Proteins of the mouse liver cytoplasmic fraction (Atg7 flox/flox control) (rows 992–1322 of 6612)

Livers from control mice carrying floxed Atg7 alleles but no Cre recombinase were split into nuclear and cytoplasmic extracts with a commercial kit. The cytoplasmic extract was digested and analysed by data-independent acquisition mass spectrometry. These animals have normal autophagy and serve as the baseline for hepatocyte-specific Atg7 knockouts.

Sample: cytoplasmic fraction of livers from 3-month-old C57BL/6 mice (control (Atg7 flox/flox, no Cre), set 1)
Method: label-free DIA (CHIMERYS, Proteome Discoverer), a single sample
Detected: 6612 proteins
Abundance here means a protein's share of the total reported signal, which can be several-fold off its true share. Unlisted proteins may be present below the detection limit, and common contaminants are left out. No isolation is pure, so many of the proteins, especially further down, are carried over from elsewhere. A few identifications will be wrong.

Gene	Protein name	Amount (ppm)	Known location
Naxe	NAD(P)H-hydrate epimerase	98	mitochondrion and secreted
Cyp2a4	Cytochrome P450 2A4	98	endoplasmic reticulum and microsome membrane
Dad1	Dolichyl-diphosphooligosaccharide--protein glycosyltransferase subunit DAD1	98	endoplasmic reticulum
Ndufa7	NADH dehydrogenase [ubiquinone] 1 alpha subcomplex subunit 7	98	mitochondrion
Upf1	Regulator of nonsense transcripts 1	97	cytoplasm and p-body
Slc10a1	Hepatic sodium/bile acid cotransporter	97	cell membrane
Fn1	Fibronectin	97	secreted and extracellular space
Pcyox1	Prenylcysteine oxidase 1	97	lysosome
Blmh	Bleomycin hydrolase	96	cytoplasm and cytoplasmic granule
Cars1	Cysteine--tRNA ligase, cytoplasmic	96	cytoplasm
Urod	Uroporphyrinogen decarboxylase	96	cytoplasm and cytosol
Rmdn2	Regulator of microtubule dynamics protein 2	96	membrane and cytoplasm
Enpep	Glutamyl aminopeptidase	96	cell membrane
Gstm7	Glutathione S-transferase Mu 7	95	cytoplasm
Anpep	Aminopeptidase N	95	cell membrane
Rnpep	Aminopeptidase B	95	secreted
Nudt19	Acyl-coenzyme A diphosphatase NUDT19	95	peroxisome
Tomm70	Mitochondrial import receptor subunit TOM70	95	mitochondrion
Gmps	GMP synthase [glutamine-hydrolyzing]	95	cytoplasm and cytosol
Ola1	Obg-like ATPase 1	95	cytoplasm and nucleus
Adi1	Acireductone dioxygenase	95	cytoplasm and nucleus
Acp1	Low molecular weight phosphotyrosine protein phosphatase	95	cytoplasm
Hao1	2-Hydroxyacid oxidase 1	95	peroxisome
Dera	Deoxyribose-phosphate aldolase	94	cytoplasm and cytoplasmic granule
Ssr3	Translocon-associated protein subunit gamma	94	endoplasmic reticulum
Ube2n	Ubiquitin-conjugating enzyme E2 N	94	nucleus and cytoplasm
Gars1	Glycine--tRNA ligase	93	cytoplasm and mitochondrion
Gda	Guanine deaminase	93	
Nrdc	Nardilysin	93	mitochondrion and cell projection
Itgb1	Integrin beta-1	93	cell membrane and cell projection
Stat1	Signal transducer and activator of transcription 1	93	cytoplasm and nucleus
Ywhah	14-3-3 protein eta	93	cytoplasm
Irgm1	Immunity-related GTPase family M protein 1	93	Golgi and cell membrane
Cers2	Ceramide synthase 2	92	endoplasmic reticulum
Clic4	Chloride intracellular channel protein 4	92	cytoplasm and cytoskeleton
Mlec	Malectin	92	endoplasmic reticulum
Pafah1b1	Platelet-activating factor acetylhydrolase IB subunit beta	92	cytoplasm and cytoskeleton
Ndufs5	NADH dehydrogenase [ubiquinone] iron-sulfur protein 5	92	mitochondrion
Ndufs4	NADH dehydrogenase [ubiquinone] iron-sulfur protein 4, mitochondrial	92	mitochondrion
Hnrnpa3	Heterogeneous nuclear ribonucleoprotein A3	92	nucleus
Eif3d	Eukaryotic translation initiation factor 3 subunit D	91	cytoplasm
Txnl1	Thioredoxin-like protein 1	91	cytoplasm and nucleus
Ppm1a	Protein phosphatase 1A	91	nucleus and cytoplasm
Arf6	ADP-ribosylation factor 6	91	cytoplasm and cytosol
Npepps	Puromycin-sensitive aminopeptidase	91	cytoplasm and cytosol
Fahd2a	Oxaloacetate tautomerase Fahd2a, mitochondrial	90	mitochondrion
Emc1	ER membrane protein complex subunit 1	90	endoplasmic reticulum
Dpysl2	Dihydropyrimidinase-related protein 2	90	cytoplasm and cytosol
Gpx4	Phospholipid hydroperoxide glutathione peroxidase GPX4	90	mitochondrion and cytoplasm
Acbd5	Acyl-CoA-binding domain-containing protein 5	90	peroxisome
Ddx39b	Spliceosome RNA helicase Ddx39b	90	nucleus and cytoplasm
Stoml2	Stomatin-like protein 2, mitochondrial	89	cell membrane and mitochondrion
Eif3i	Eukaryotic translation initiation factor 3 subunit I	89	cytoplasm
Blvra	Biliverdin reductase A	89	cytoplasm and cytosol
Glrx	Glutaredoxin-1	89	cytoplasm
Rbp1	Retinol-binding protein 1	89	cytoplasm and lipid droplet
Scpep1	Retinoid-inducible serine carboxypeptidase	89	secreted
Pon3	Serum paraoxonase/lactonase 3	89	secreted and extracellular space
Cdc37	Hsp90 co-chaperone Cdc37	89	cytoplasm
F2	Prothrombin	89	
Abce1	ATP-binding cassette sub-family E member 1	89	cytoplasm and mitochondrion
Pmpcb	Mitochondrial-processing peptidase subunit beta	88	mitochondrion
Cse1l	Exportin-2	88	cytoplasm and nucleus
Psmd5	26S proteasome non-ATPase regulatory subunit 5	88	
Arpc4	Actin-related protein 2/3 complex subunit 4	88	cytoplasm and cytoskeleton
Dnm1l	Dynamin-1-like protein	88	cytoplasm and cytosol
Ndufb11	NADH dehydrogenase [ubiquinone] 1 beta subcomplex subunit 11, mitochondrial	88	mitochondrion
Fdxr	NADPH:adrenodoxin oxidoreductase, mitochondrial	88	mitochondrion
Stt3b	Dolichyl-diphosphooligosaccharide--protein glycosyltransferase subunit STT3B	88	endoplasmic reticulum
G3bp1	Ras GTPase-activating protein-binding protein 1	87	cytoplasm and cytosol
Apmap	Adipocyte plasma membrane-associated protein	87	membrane
Scarb2	Lysosome membrane protein 2	87	lysosome
Rab18	Ras-related protein Rab-18	87	endoplasmic reticulum and Golgi
Ndufa2	NADH dehydrogenase [ubiquinone] 1 alpha subcomplex subunit 2	87	mitochondrion
Pura	Transcriptional activator protein Pur-alpha	86	nucleus
Macrod1	ADP-ribose glycohydrolase MACROD1	86	nucleus
Rmdn1	Regulator of microtubule dynamics protein 1	86	cytoplasm and cytoskeleton
Dnajb11	DnaJ homolog subfamily B member 11	86	endoplasmic reticulum
Xpnpep1	Xaa-Pro aminopeptidase 1	86	cytoplasm and cytosol
Atp6v1h	V-type proton ATPase subunit H	86	cytoplasmic vesicle and clathrin-coated vesicle membrane
Adss1	Adenylosuccinate synthetase isozyme 1	86	cytoplasm and membrane
Xpo1	Exportin-1	85	cytoplasm and nucleus
P01878	Ig alpha chain C region	85	
Srp54	Signal recognition particle subunit SRP54	85	nucleus and cytoplasm
Pafah2	Platelet-activating factor acetylhydrolase 2, cytoplasmic	85	cytoplasm and membrane
Vwa5a	von Willebrand factor A domain-containing protein 5A	85	
Eea1	Early endosome antigen 1	85	cytoplasm and early endosome membrane
Pfkl	ATP-dependent 6-phosphofructokinase, liver type	84	cytoplasm
Nsfl1c	NSFL1 cofactor p47	84	nucleus and Golgi
Clpp	ATP-dependent Clp protease proteolytic subunit, mitochondrial	84	mitochondrion
Psmd14	26S proteasome non-ATPase regulatory subunit 14	84	
Ctnnd1	Catenin delta-1	84	cell junction and adherens junction
Usp14	Ubiquitin carboxyl-terminal hydrolase 14	84	cytoplasm and cell membrane
Aacs	Acetoacetyl-CoA synthetase	84	cytoplasm and cytosol
Psmb6	Proteasome subunit beta type-6	83	cytoplasm and nucleus
Rnf213	E3 ubiquitin-protein ligase RNF213	82	cytoplasm and cytosol
Tpmt	Thiopurine S-methyltransferase	82	cytoplasm
Agpat2	1-acyl-sn-glycerol-3-phosphate acyltransferase beta	82	endoplasmic reticulum
Cfh	Complement factor H	82	secreted
Parp9	Protein mono-ADP-ribosyltransferase PARP9	81	cytoplasm and cytosol
Cul4b	Cullin-4B	81	cytoplasm and nucleus
Adss2	Adenylosuccinate synthetase isozyme 2	81	cytoplasm and mitochondrion
Gnb1	Guanine nucleotide-binding protein G(I)/G(S)/G(T) subunit beta-1	81	
Poldip2	Polymerase delta-interacting protein 2	81	mitochondrion and nucleus
Ube2v1	Ubiquitin-conjugating enzyme E2 variant 1	81	nucleus
Ppp2cb	Serine/threonine-protein phosphatase 2A catalytic subunit beta isoform	81	cytoplasm and nucleus
Hnrnph1	Heterogeneous nuclear ribonucleoprotein H	81	nucleus and nucleoplasm
Pigr	Polymeric immunoglobulin receptor	81	cell membrane and secreted
Samhd1	Deoxynucleoside triphosphate triphosphohydrolase SAMHD1	81	nucleus and chromosome
Apool	MICOS complex subunit Mic27	80	mitochondrion
Ufl1	E3 UFM1-protein ligase 1	80	endoplasmic reticulum and cytoplasm
Afmid	Kynurenine formamidase	80	cytoplasm and cytosol
Slc22a1	Solute carrier family 22 member 1	80	basolateral cell membrane and apical cell membrane
Prps2	Ribose-phosphate pyrophosphokinase 2	80	
Endog	Endonuclease G, mitochondrial	80	mitochondrion
Gcsh	Glycine cleavage system H protein, mitochondrial	80	mitochondrion
Rpl35a	Large ribosomal subunit protein eL33	80	cytoplasm
Ctsa	Lysosomal protective protein	80	lysosome
Chchd3	MICOS complex subunit Mic19	79	mitochondrion and cytoplasm
Ndufb5	NADH dehydrogenase [ubiquinone] 1 beta subcomplex subunit 5, mitochondrial	79	mitochondrion
Nsf	Vesicle-fusing ATPase	79	cytoplasm
Eif5b	Eukaryotic translation initiation factor 5B	79	cytoplasm
Gpd1l	Glycerol-3-phosphate dehydrogenase 1-like protein	79	cytoplasm
Atp6v1a	V-type proton ATPase catalytic subunit A	79	cytoplasm and cytosol
Set	Protein SET	79	cytoplasm and cytosol
Amt	Aminomethyltransferase, mitochondrial	79	mitochondrion
Sec22b	Vesicle-trafficking protein SEC22b	79	endoplasmic reticulum and Golgi
Atp13a1	Endoplasmic reticulum transmembrane helix translocase	79	endoplasmic reticulum
Ptcd3	Small ribosomal subunit protein mS39	78	mitochondrion
Eppk1	Epiplakin	78	cytoplasm and cytoskeleton
Huwe1	E3 ubiquitin-protein ligase HUWE1	78	cytoplasm and nucleus
Tmed2	Transmembrane emp24 domain-containing protein 2	78	cytoplasmic vesicle membrane and cytoplasmic vesicle
Hdgf	Hepatoma-derived growth factor	78	nucleus and cytoplasm
Ecpas	Proteasome adapter and scaffold protein ECM29	78	endoplasmic reticulum and endosome
Preb	Guanine nucleotide-exchange factor SEC12	78	endoplasmic reticulum and nucleus
Tmem205	Transmembrane protein 205	77	membrane
Rpl38	Large ribosomal subunit protein eL38	77	cytoplasm
Ndufb4	NADH dehydrogenase [ubiquinone] 1 beta subcomplex subunit 4	77	mitochondrion
Aadat	Kynurenine/alpha-aminoadipate aminotransferase, mitochondrial	77	mitochondrion
Fkbp1a	Peptidyl-prolyl cis-trans isomerase FKBP1A	77	cytoplasm and cytosol
Samm50	Sorting and assembly machinery component 50 homolog	77	mitochondrion and cytoplasm
Plin2	Perilipin-2	77	membrane and lipid droplet
Gimap4	GTPase IMAP family member 4	77	cytoplasm and cytosol
Idh3g	Isocitrate dehydrogenase [NAD] subunit gamma 1, mitochondrial	77	mitochondrion
Arpc5	Actin-related protein 2/3 complex subunit 5	76	cytoplasm and cytoskeleton
Eefsec	Selenocysteine-specific elongation factor	76	cytoplasm and nucleus
Mtx1	Metaxin-1	76	mitochondrion
Srsf7	Serine/arginine-rich splicing factor 7	76	nucleus and cytoplasm
Tpm3	Tropomyosin alpha-3 chain	75	cytoplasm and cytoskeleton
Gfer	FAD-linked sulfhydryl oxidase ALR	75	mitochondrion
Tfam	Transcription factor A, mitochondrial	75	mitochondrion and nucleus
Ncln	BOS complex subunit NCLN	75	endoplasmic reticulum
Prkar2a	cAMP-dependent protein kinase type II-alpha regulatory subunit	75	cytoplasm and cell membrane
Arpc1b	Actin-related protein 2/3 complex subunit 1B	75	cytoplasm and cytoskeleton
Erp29	Endoplasmic reticulum resident protein 29	75	endoplasmic reticulum and melanosome
Aimp1	Aminoacyl tRNA synthase complex-interacting multifunctional protein 1	74	nucleus and cytoplasm
Cpne3	Copine-3	74	nucleus and cytoplasm
Plaa	Phospholipase A-2-activating protein	74	nucleus and cytoplasm
Kif5b	Kinesin-1 heavy chain	74	cytoplasm and cytoskeleton
Eif3h	Eukaryotic translation initiation factor 3 subunit H	74	cytoplasm
Gss	Glutathione synthetase	73	
Vps13c	Intermembrane lipid transfer protein VPS13C	73	mitochondrion and lipid droplet
Selenoo	Protein adenylyltransferase SelO, mitochondrial	73	mitochondrion
Psmb3	Proteasome subunit beta type-3	73	cytoplasm and nucleus
Larp1	La-related protein 1	73	cytoplasm and cytoplasmic granule
Cope	Coatomer subunit epsilon	73	cytoplasm and Golgi
Eif2a	Eukaryotic translation initiation factor 2A	73	
Sult3a1	Amine sulfotransferase	73	cytoplasm
Clip1	CAP-Gly domain-containing linker protein 1	73	cytoplasm and cytoskeleton
Timm13	Mitochondrial import inner membrane translocase subunit Tim13	73	mitochondrion
Hars1	Histidine--tRNA ligase, cytoplasmic	72	cytoplasm
Dhrs7	Dehydrogenase/reductase SDR family member 7	72	endoplasmic reticulum
Ak4	Adenylate kinase 4, mitochondrial	72	mitochondrion
Steap4	Metalloreductase STEAP4	72	cell membrane and Golgi
Metap2	Methionine aminopeptidase 2	72	cytoplasm
Anxa11	Annexin A11	72	cytoplasm and melanosome
Pex5	Peroxisomal targeting signal 1 receptor	72	cytoplasm and cytosol
Otub1	Ubiquitin thioesterase OTUB1	72	cytoplasm
Nmt1	Glycylpeptide N-tetradecanoyltransferase 1	72	cytoplasm and cytosol
Strap	Serine-threonine kinase receptor-associated protein	71	cytoplasm and nucleus
Psmd4	26S proteasome non-ATPase regulatory subunit 4	71	
Lonp2	Lon protease homolog 2, peroxisomal	71	peroxisome
Sgpl1	Sphingosine-1-phosphate lyase 1	71	endoplasmic reticulum
Gnpda1	Glucosamine-6-phosphate deaminase 1	71	cytoplasm
Ostc	Oligosaccharyltransferase complex subunit OSTC	71	endoplasmic reticulum and membrane
Pxmp2	Peroxisomal membrane protein 2	71	peroxisome
Auh	Methylglutaconyl-CoA hydratase, mitochondrial	70	mitochondrion
Rps27	Small ribosomal subunit protein eS27	70	cytoplasm and nucleus
Eif3m	Eukaryotic translation initiation factor 3 subunit M	70	cytoplasm
Fads1	Acyl-CoA (8-3)-desaturase	70	endoplasmic reticulum and mitochondrion
Sh3bgrl	Adapter Sh3bgrl	70	cytoplasm and cytosol
Capn2	Calpain-2 catalytic subunit	70	cytoplasm and cell membrane
Ube2k	Ubiquitin-conjugating enzyme E2 K	69	cytoplasm
Sec13	Protein SEC13 homolog	69	cytoplasmic vesicle and copii-coated vesicle membrane
Hnrnpf	Heterogeneous nuclear ribonucleoprotein F	69	nucleus and nucleoplasm
Dnm2	Dynamin-2	69	cytoplasm and cytoskeleton
Pcbd2	Pterin-4-alpha-carbinolamine dehydratase 2	69	
Urad	2-oxo-4-hydroxy-4-carboxy-5-ureidoimidazoline decarboxylase	69	peroxisome
Hnrnpab	Heterogeneous nuclear ribonucleoprotein A/B	69	nucleus and cytoplasm
Hrg	Histidine-rich glycoprotein	69	secreted
Man2b1	Lysosomal alpha-mannosidase	69	lysosome
Picalm	Phosphatidylinositol-binding clathrin assembly protein	68	cell membrane and membrane
Csnk2a1	Casein kinase II subunit alpha	68	nucleus
Ppp6r3	Serine/threonine-protein phosphatase 6 regulatory subunit 3	68	cytoplasm and nucleus
Nfs1	Cysteine desulfurase	68	mitochondrion
Txn2	Thioredoxin, mitochondrial	68	mitochondrion
Scrn3	Secernin-3	68	
Nudc	Nuclear migration protein nudC	68	cytoplasm and cytoskeleton
Pals2	Protein PALS2	68	membrane
Mtnd5	NADH-ubiquinone oxidoreductase chain 5	68	mitochondrion
Srpra	Signal recognition particle receptor subunit alpha	68	endoplasmic reticulum
Scd1	Acyl-CoA desaturase 1	67	endoplasmic reticulum and microsome membrane
H1-2	Histone H1.2	67	nucleus and chromosome
Cyp17a1	Steroid 17-alpha-hydroxylase/17,20 lyase	67	endoplasmic reticulum and microsome membrane
Acnat1	Acyl-coenzyme A amino acid N-acyltransferase 1	67	peroxisome
Rab1b	Ras-related protein Rab-1B	67	cytoplasm and membrane
Ndufb8	NADH dehydrogenase [ubiquinone] 1 beta subcomplex subunit 8, mitochondrial	67	mitochondrion
Ipo7	Importin-7	67	cytoplasm and nucleus
Serpinb6	Serpin B6	66	cytoplasm
Enpp1	Ectonucleotide pyrophosphatase/phosphodiesterase family member 1	66	cell membrane and basolateral cell membrane
Mri1	Methylthioribose-1-phosphate isomerase	66	cytoplasm and nucleus
Cog7	Conserved oligomeric Golgi complex subunit 7	65	Golgi
Vat1	Synaptic vesicle membrane protein VAT-1 homolog	65	cytoplasm and mitochondrion
Uqcrq	Cytochrome b-c1 complex subunit 8	65	mitochondrion
Mavs	Mitochondrial antiviral-signaling protein	65	mitochondrion and peroxisome
Myo18a	Unconventional myosin-XVIIIa	65	Golgi and cytoplasm
Hp	Haptoglobin	65	secreted
Ap3d1	AP-3 complex subunit delta-1	65	cytoplasm and Golgi
Slc4a1	Band 3 anion transport protein	65	cell membrane and basolateral cell membrane
Tmed10	Transmembrane emp24 domain-containing protein 10	65	endoplasmic reticulum and Golgi
Vps26a	Vacuolar protein sorting-associated protein 26A	65	cytoplasm and endosome membrane
Nudt12	NAD-capped RNA hydrolase NUDT12	65	cytoplasm and peroxisome
Rps6ka3	Ribosomal protein S6 kinase alpha-3	65	nucleus and cytoplasm
Gmppb	Mannose-1-phosphate guanylyltransferase catalytic subunit beta	65	cytoplasm
Nedd4	E3 ubiquitin-protein ligase NEDD4	65	cytoplasm and nucleus
Capza1	F-actin-capping protein subunit alpha-1	64	cytoplasm and cytoskeleton
Gnas	Guanine nucleotide-binding protein G(s) subunit alpha isoforms XLas	64	cell membrane and apical cell membrane
Egfr	Epidermal growth factor receptor	64	cell membrane and endoplasmic reticulum
Pon2	Serum paraoxonase/arylesterase 2	64	membrane
Fermt3	Fermitin family homolog 3	64	cell projection and podosome
Sdhd	Succinate dehydrogenase [ubiquinone] cytochrome b small subunit, mitochondrial	64	mitochondrion
Sult1b1	Sulfotransferase 1B1	64	cytoplasm
Psmb7	Proteasome subunit beta type-7	64	cytoplasm and nucleus
Hspa4l	Heat shock 70 kDa protein 4L	64	cytoplasm and nucleus
Eif3g	Eukaryotic translation initiation factor 3 subunit G	64	cytoplasm and nucleus
Gsn	Gelsolin	64	cytoplasm and cytoskeleton
Dnaja3	DnaJ homolog subfamily A member 3, mitochondrial	63	mitochondrion and cytoplasm
Parp4	Protein mono-ADP-ribosyltransferase PARP4	63	cytoplasm and nucleus
Cops4	COP9 signalosome complex subunit 4	63	cytoplasm and nucleus
Csde1	Cold shock domain-containing protein E1	63	cytoplasm and stress granule
Rad23b	UV excision repair protein RAD23 homolog B	63	nucleus and cytoplasm
Mtatp8	ATP synthase F(0) complex subunit 8	63	mitochondrion
Dctn2	Dynactin subunit 2	63	cytoplasm and cytoskeleton
Apoa4	Apolipoprotein A-IV	63	secreted
Cyp3a16	Cytochrome P450 3A16	63	endoplasmic reticulum and microsome membrane
Stat3	Signal transducer and activator of transcription 3	63	cytoplasm and nucleus
Iqgap1	Ras GTPase-activating-like protein IQGAP1	62	cell membrane and nucleus
Pacsin2	Protein kinase C and casein kinase substrate in neurons protein 2	62	cytoplasm and cytoskeleton
Twf1	Twinfilin-1	62	cytoplasm and cytoskeleton
Abcb4	Phosphatidylcholine translocator ABCB4	62	cell membrane and apical cell membrane
Ighm	Immunoglobulin heavy constant mu	62	secreted and cell membrane
Ndufs6	NADH dehydrogenase [ubiquinone] iron-sulfur protein 6, mitochondrial	62	mitochondrion
Slc25a42	Mitochondrial coenzyme A transporter SLC25A42	62	mitochondrion
Mthfs	5-formyltetrahydrofolate cyclo-ligase	62	cytoplasm
Cyfip1	Cytoplasmic FMR1-interacting protein 1	62	cytoplasm and perinuclear region
Dhfr	Dihydrofolate reductase	62	mitochondrion and cytoplasm
Lpcat3	Lysophospholipid acyltransferase 5	62	endoplasmic reticulum
Itih4	Inter alpha-trypsin inhibitor, heavy chain 4	61	secreted
Srm	Spermidine synthase	61	
Mocos	Molybdenum cofactor sulfurase	61	
Rtn4	Reticulon-4	61	endoplasmic reticulum and cell membrane
Hprt1	Hypoxanthine-guanine phosphoribosyltransferase	61	cytoplasm
Creg1	Protein CREG1	61	secreted
Naa15	N-alpha-acetyltransferase 15, NatA auxiliary subunit	61	cytoplasm and nucleus
Ggcx	Vitamin K-dependent gamma-carboxylase	61	endoplasmic reticulum
Atg7	Ubiquitin-like modifier-activating enzyme ATG7	61	cytoplasm and preautophagosomal structure
Ndufb9	NADH dehydrogenase [ubiquinone] 1 beta subcomplex subunit 9	61	mitochondrion
Ap2a1	AP-2 complex subunit alpha-1	61	cell membrane and membrane
Tmed4	Transmembrane emp24 domain-containing protein 4	60	endoplasmic reticulum
Acot3	Acyl-coenzyme A thioesterase 3	60	peroxisome
Prpsap1	Phosphoribosyl pyrophosphate synthase-associated protein 1	60	
Cyp51a1	Lanosterol 14-alpha demethylase	60	endoplasmic reticulum and microsome membrane
Glrx5	Glutaredoxin-related protein 5, mitochondrial	60	mitochondrion
Pitpnb	Phosphatidylinositol transfer protein beta isoform	60	Golgi and endoplasmic reticulum
Gnai2	Guanine nucleotide-binding protein G(i) subunit alpha-2	60	cytoplasm and cytoskeleton
Fus	RNA-binding protein FUS	60	nucleus
Ido2	Indoleamine 2,3-dioxygenase 2	60	
Igkc	Immunoglobulin kappa constant	60	
Plxnb2	Plexin-B2	60	cell membrane
Apex1	DNA repair nuclease/redox regulator APEX1	60	nucleus and nucleolus
Ipo5	Importin-5	60	cytoplasm and nucleus
Usp24	Ubiquitin carboxyl-terminal hydrolase 24	60	
Afg3l2	Mitochondrial inner membrane m-AAA protease component AFG3L2	60	mitochondrion
Dynll2	Dynein light chain 2, cytoplasmic	60	cytoplasm and cytoskeleton
Soat2	Sterol O-acyltransferase 2	60	endoplasmic reticulum
Cyp2b10	Cytochrome P450 2B10	60	endoplasmic reticulum and microsome membrane
Cstb	Cystatin-B	59	cytoplasm
Ctnnb1	Catenin beta-1	59	cytoplasm and nucleus
Abcc3	ATP-binding cassette sub-family C member 3	59	basolateral cell membrane and basal cell membrane
Hnrnpm	Heterogeneous nuclear ribonucleoprotein M	59	nucleus
Maoa	Amine oxidase [flavin-containing] A	59	mitochondrion
Apoh	Beta-2-glycoprotein 1	59	secreted
Eif4g2	Eukaryotic translation initiation factor 4 gamma 2	59	
Hsd3b7	3 beta-hydroxysteroid dehydrogenase type 7	59	endoplasmic reticulum
Cyp8b1	7-alpha-hydroxycholest-4-en-3-one 12-alpha-hydroxylase	59	endoplasmic reticulum and microsome membrane
Rps27l	Small ribosomal subunit protein eS27-like	59	
Nsdhl	Sterol-4-alpha-carboxylate 3-dehydrogenase, decarboxylating	59	endoplasmic reticulum and lipid droplet
Rac1	Ras-related C3 botulinum toxin substrate 1	58	cell membrane and melanosome
Fads2	Acyl-CoA 6-desaturase	58	endoplasmic reticulum
Pdk2	[Pyruvate dehydrogenase (acetyl-transferring)] kinase isozyme 2, mitochondrial	58	mitochondrion
Abcf1	ATP-binding cassette sub-family F member 1	58	cytoplasm and nucleus
Dnajc11	DnaJ homolog subfamily C member 11	58	mitochondrion
Vps29	Vacuolar protein sorting-associated protein 29	58	cytoplasm and membrane
Pmpca	Mitochondrial-processing peptidase subunit alpha	58	mitochondrion
Flna	Filamin-A	57	cytoplasm and cell cortex
Arfgef2	Brefeldin A-inhibited guanine nucleotide-exchange protein 2	57	cytoplasm and membrane
Eps8l2	Epidermal growth factor receptor kinase substrate 8-like protein 2	57	cytoplasm and cell projection
Eif3k	Eukaryotic translation initiation factor 3 subunit K	57	nucleus and cytoplasm
Cyp4a12a	Cytochrome P450 4A12A	57	endoplasmic reticulum and microsome membrane
Cyp2d11	Cytochrome P450 2D11	57	endoplasmic reticulum and microsome membrane
Ddx3x	ATP-dependent RNA helicase DDX3X	57	cell membrane and nucleus
Ccdc47	PAT complex subunit CCDC47	57	endoplasmic reticulum and rough endoplasmic reticulum membrane
Myo1b	Unconventional myosin-Ib	57	
Arfgap2	ADP-ribosylation factor GTPase-activating protein 2	57	cytoplasm and Golgi
Acsf3	Malonate--CoA ligase ACSF3, mitochondrial	56	mitochondrion
Hspa1a	Heat shock 70 kDa protein 1A	56	cytoplasm and nucleus
Ddx6	Probable ATP-dependent RNA helicase DDX6	56	cytoplasm and p-body
Akr1e2	1,5-anhydro-D-fructose reductase	56	cytoplasm
Rab21	Ras-related protein Rab-21	56	endoplasmic reticulum and Golgi
Nat2	Arylamine N-acetyltransferase 2	56	cytoplasm
Lmf1	Lipase maturation factor 1	56	endoplasmic reticulum